**Arabidopsis thaliana At5g19960 (RNA-binding (RRM/RBD/RNP motifs) family protein) [AT5G19960]**

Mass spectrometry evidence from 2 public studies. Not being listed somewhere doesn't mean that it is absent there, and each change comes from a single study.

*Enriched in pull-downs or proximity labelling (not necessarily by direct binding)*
anti-GFP pull-downs from nuclear extracts of induced inflorescences of Arabidopsis thaliana pSPL:SPL-GFP pAP1:AP1-GR ap1 cal plants at 9 days after induction vs nuclear extracts of induced inflorescences of Arabidopsis thaliana pSPL:SPL-GFP pAP1:AP1-GR ap1 cal plants at 9 days after induction; SPL-GFP anti-GFP pull-down vs input: 6.3× (n=4)
streptavidin pull-downs from 10-day-old Arabidopsis thaliana seedlings; ACINUS-TurboID vs TurboID-YFP control: quantified only in ACINUS-TurboID (n=3)
streptavidin pull-downs from 10-day-old Arabidopsis thaliana seedlings; ACINUSΔRSB-TurboID vs TurboID-YFP control: quantified only in ACINUS ΔRSB-TurboID (n=3)
streptavidin pull-downs from 10-day-old Arabidopsis thaliana seedlings; PININ-TurboID vs TurboID-YFP control: quantified only in PININ-TurboID (n=3)